Slc30a5 Proton-coupled zinc antiporter SLC30A5, Mus musculus

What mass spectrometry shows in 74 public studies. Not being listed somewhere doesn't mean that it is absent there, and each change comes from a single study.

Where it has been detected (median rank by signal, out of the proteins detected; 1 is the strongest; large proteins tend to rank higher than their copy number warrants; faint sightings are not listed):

- intestinal epithelial cells | no. 1100 of 7300 (1 study)
- muscle stem cells | no. 2900 of 6900 (1 study)
- jejunum | no. 3100 of 7600 (2 studies, 2600 to 3600)
- pancreas | no. 3300 of 7400 (2 studies, 2600 to 4100)
- colon epithelium (Mus musculus with Citrobacter rodentium) | no. 3100 of 6300 (1 study)
- forebrain excitatory neurons | no. 2700 of 4700 (1 study)
- retina | no. 3500 of 7300 (1 study)
- proximal colon | no. 3200 of 5900 (1 study)
- BV-2 cells | no. 3800 of 8100 (1 study)
- distal colon | no. 3300 of 6000 (1 study)
- hepatocytes | no. 3600 of 7100 (2 studies, 2600 to 4700)
- ileum | no. 3600 of 6100 (1 study)
- γδT17 cells | no. 3600 of 6100 (1 study)
- hematopoietic progenitor cells | no. 3800 of 6600 (1 study)
- kidney | no. 3600 of 5800 (8 studies, middle half 3300 to 4100)
- small intestine | no. 3700 of 6000 (2 studies, 2900 to 4500)
- pancreatic cancer cells | no. 4100 of 7100 (1 study)
- stomach | no. 4100 of 7100 (1 study)
- kidney tubules | no. 3800 of 6100 (2 studies, 3200 to 4500)
- NIH-3T3 cells | no. 4100 of 6800 (1 study)
- liver | no. 4600 of 8600 (7 studies, 2800 to 6400)
- pancreatic islets | no. 4600 of 8400 (3 studies, 3300 to 5300)
- colon | no. 4900 of 9400 (2 studies, 4700 to 5100)
- Th2 cells | no. 4400 of 7200 (1 study)
- splenic red pulp macrophages | no. 4100 of 6400 (1 study)
- lung fibroblasts | no. 4400 of 7100 (1 study)
- astrocytes | no. 4100 of 6200 (1 study)
- spleen | no. 4900 of 8600 (2 studies, 4400 to 5300)
- B16-F10 cells | no. 4500 of 7400 (1 study)
- spinal cord macrophages | no. 4800 of 8400 (1 study)
- colon epithelial cells | no. 4400 of 6800 (1 study)
- fibroblasts | no. 4800 of 7900 (1 study)
- embryonic fibroblasts | no. 4900 of 8200 (5 studies, 1500 to 5500)
- large intestine | no. 4600 of 7300 (1 study)
- microglia | no. 4600 of 7200 (2 studies, 4400 to 4700)
- MutuDC cells | no. 4300 of 6400 (1 study)
- peritoneal macrophages | no. 4500 of 6800 (1 study)
- CD8+ T cells | no. 4600 of 7100 (3 studies, 3600 to 4800)
- testis | no. 4700 of 7200 (1 study)
- hepatoma cells | no. 5200 of 8600 (1 study)
- cultured microglia | no. 4700 of 7000 (1 study)
- adipose tissue | no. 4500 of 6500 (1 study)
- thymus | no. 5000 of 7900 (2 studies, 4800 to 5100)
- MIN6 cells | no. 5100 of 8300 (1 study)
- bone marrow-derived macrophages | no. 5000 of 7800 (1 study)
- lung | no. 5100 of 8300 (2 studies, 4500 to 5800)
- IMG microglial cells | no. 5300 of 8300 (1 study)
- blood progenitor cells | no. 5400 of 8300 (1 study)
- ovary | no. 5400 of 7900 (1 study)
- brain | no. 6700 of 11000 (1 study)
- primary neurons | no. 6400 of 9200 (1 study)
- glomeruli | no. 6700 of 9700 (1 study)

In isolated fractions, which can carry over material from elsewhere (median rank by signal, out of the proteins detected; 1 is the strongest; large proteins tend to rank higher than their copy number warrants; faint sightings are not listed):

- lung, extracellular vesicles | no. 730 of 2600 (1 study)

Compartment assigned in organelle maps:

- endoplasmic reticulum and golgi apparatus | E14TG2a cells

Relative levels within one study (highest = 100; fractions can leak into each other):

- BV-2 cells 100, microglia 47, cultured microglia 42
- kidney 100, liver 55, brain 53
- fractions of 4T1 cells: motile vesicles 100, 2800 g pellet 39, blebbisomes 36, large extracellular vesicles 17, down to small extracellular vesicles 15

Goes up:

- Myc knockout vs control [splenic follicular B cells from mice, sorted and activated in culture with anti-IgM and IL-4 for 24 h]: 1.6-fold (n=3)
- LPS + IL-4 stimulation vs naive [primary B cells from mouse lymph nodes, activated in culture]: 2.5-fold (n=3)
- LPS and IL-4 (24 h) vs naive [CD19+ B cells sorted from lymph nodes of adult C57BL/6 mice]: 1.5-fold (n=3)
- anti-IgM + IL-4 (40 h) vs naive [B cells purified from lymph nodes of adult C57BL/6 mice]: 1.8-fold (n=3)
- Usp30 knockout vs wild type, both restimulated with anti-CD3 for 4.5 h [in vitro activated cytotoxic T lymphocytes from mouse, maintained in IL-2]: 1.6-fold (n=4)
- IgE and IL-33 vs untreated [cultured primary mouse mast cells]: 1.7-fold (n=4)
- IgE, IL-4 and IL-33 vs untreated [cultured primary mouse mast cells]: 1.6-fold (n=4)
- beta-cell Vps41 knockout vs floxed control [pancreatic islets of female mice]: 1.7-fold (n=3)
- spared nerve injury vs sham surgery, 14 days after [sciatic nerve of 4-week-old male mice]: 2.1-fold (n=6)
- hypoxia vs normoxia, wild type [murine T cells]: 1.7-fold (n=4)

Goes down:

- 4 weeks vs 1 week of age [brain of C57BL/6J mice]: 1.7-fold (n=9)
- CD3/CD28 stimulation for 48 h vs not stimulated, Foxk1 knockout [CD8+ T cells from wild-type mice]: 1.8-fold (n=4)

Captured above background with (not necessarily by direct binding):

- LysoTag (L+) lysosome IP vs control (L-) IP [lysosome immunoprecipitates from liver of adult mice]: 34-fold (n=3)

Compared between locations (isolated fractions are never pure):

- MoVes vs small EVs [extracellular vesicles from mouse 4T1 breast cancer cells]: 6.5-fold higher (n=3)
- MoVes vs large EVs [extracellular vesicles from mouse 4T1 breast cancer cells]: 5.2-fold higher (n=3)
- kidney vs brain [Mus musculus]: 1.9-fold higher (n=2)

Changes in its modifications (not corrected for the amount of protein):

- Y383 phosphotyrosine (Q8R4H9): Fgfr2 lacking exon 18 vs full-length Fgfr2 [mouse NMuMG mammary epithelial cells stably expressing the indicated construct]: 3.3-fold lower (n=3)